# Mcts2, Malignant T-cell-amplified sequence 2 in Mus musculus

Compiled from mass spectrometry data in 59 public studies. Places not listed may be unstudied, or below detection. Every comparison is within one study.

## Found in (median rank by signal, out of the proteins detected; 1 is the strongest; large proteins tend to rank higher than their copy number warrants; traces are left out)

- retinal progenitor cells; #1500 of 4700 (1 study)
- pluripotent stem cells; #1800 of 7000 (1 study)
- MIN6 cells; #2600 of 8300 (1 study)
- gastruloids; #2000 of 5000 (1 study)
- spinal cord; #1600 of 3300 (1 study)
- round spermatids; #2300 of 6100 (2 studies, 1100 to 3600)
- spermatogonia; #2300 of 5900 (2 studies, 2100 to 2600)
- lung adenocarcinoma cells; #2200 of 5500 (1 study)
- BV-2 cells; #2500 of 6200 (3 studies, 2200 to 4100)
- Th17 cells; #1800 of 3100 (1 study)
- E0771 cells; #2500 of 6000 (1 study)
- small cell lung cancer cells; #2800 of 5700 (1 study)
- embryonic stem cells; #3000 of 5900 (12 studies, middle half 2300 to 3500)
- GT1-7 cells; #2600 of 4200 (1 study)
- LLC cells; #3000 of 5500 (1 study)
- anterior presomitic mesoderm; #3500 of 7500 (1 study)
- B16 cells; #3200 of 5600 (1 study)
- posterior presomitic mesoderm; #3700 of 7400 (1 study)
- somites; #3700 of 7500 (1 study)
- testis; #3600 of 6600 (6 studies, 1200 to 6200)
- NIH-3T3 cells; #3300 of 5400 (2 studies, 2100 to 4400)
- mIMCD-3 cells; #3100 of 4700 (1 study)
- brown adipose tissue; #3300 of 5300 (1 study)
- primary myoblasts; #3600 of 6000 (1 study)
- spermatocytes; #4000 of 7000 (1 study)
- CGR8 cells; #3700 of 6000 (1 study)
- primary neurons; #4700 of 9200 (1 study)
- embryo head; #4300 of 7400 (1 study)
- ML-1 cells; #4200 of 7100 (1 study)
- small intestine; #4200 of 6900 (1 study)
- muscle stem cells; #4400 of 6900 (1 study)
- cardiac outflow tract; #4200 of 6200 (1 study)
- brain; #6000 of 9400 (3 studies, 2200 to 6800)

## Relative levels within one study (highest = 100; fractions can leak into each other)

- BV-2 cells 100, cultured microglia 1

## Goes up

- 48 h of epiblast-like cell induction vs untreated [mouse embryonic stem cells (E14TG2a) differentiated towards epiblast-like cells]: 2.3-fold (n=4)
- 72 h of epiblast-like cell induction vs untreated [mouse embryonic stem cells (E14TG2a) differentiated towards epiblast-like cells]: 2.2-fold (n=4)
- Lrrc58 siRNA B vs scramble siRNA [primary hepatocytes isolated from mouse liver, cultured]: 1.4-fold (n=5)
- ethanol vs untreated, in Bbs4 knockout cells [mouse kidney medullary (KM) cells]: quantified only in Bbs4 KO EtOH (n=3)
- Cideb ASO vs control ASO, both on CDAHFD [liver of mice fed a choline-deficient, L-amino acid-defined, high-fat diet]: 1.8-fold (n=6)
- 32 °C vs 37 °C, both in 350 mOsm/l medium [quiescent primary lung fibroblasts from mice, grown to confluence in culture]: 1.3-fold (n=2)
- Ndufs4 knockout vs non-targeting control [allograft tumors of mouse melanoma cells grown in C57BL/6 mice]: 1.7-fold (n=4)
- valinomycin vs vehicle [mouse NIH-3T3 fibroblasts]: quantified only in Valinomycin (n=3)

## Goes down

- CHIR99021 only (PD0325901 withdrawn) for 3 days vs 2iL [mouse E14Tg2a embryonic stem cells]: quantified only in 2iL control (n=3)
- Mov10l1 conditional knockout vs littermate control [testes of adult mice]: 1.6-fold (n=5)

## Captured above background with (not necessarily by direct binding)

- TurboID pull-down vs general negative control [TurboID streptavidin pull-downs from mouse embryonic fibroblast cells]: 2.1-fold (n=5)

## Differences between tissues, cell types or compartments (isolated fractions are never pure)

- nucleus vs cytosol [mouse neural stem cells]: 1.5-fold lower (n=4)